== VIT_15s0048g01750 (Fasciclin-like arabinogalactan protein 10), Vitis vinifera [F6I327] ==

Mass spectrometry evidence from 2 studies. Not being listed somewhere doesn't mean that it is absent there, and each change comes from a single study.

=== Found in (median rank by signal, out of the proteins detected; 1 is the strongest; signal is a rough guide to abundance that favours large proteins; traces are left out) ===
• young leaf (Vitis vinifera with Grapevine red blotch virus) [rank 660 of 2400 (1 study)]
• leaf petiole [rank 1300 of 3900 (1 study)]
• leaf (Vitis vinifera with Grapevine red blotch virus) [rank 1300 of 3000 (1 study)]
• leaf petiole (Vitis vinifera with Grapevine red blotch virus) [rank 1600 of 4000 (1 study)]
• young leaf [rank 1400 of 2400 (1 study)]
• leaf [rank 1600 of 2900 (1 study)]

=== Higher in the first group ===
• post-veraison vs pre-veraison [berry mesocarp of Niagara Rosada grapevine]: 2x (n=3)
• post-veraison vs veraison [berry mesocarp of Niagara Rosada grapevine]: 1.7x (n=3)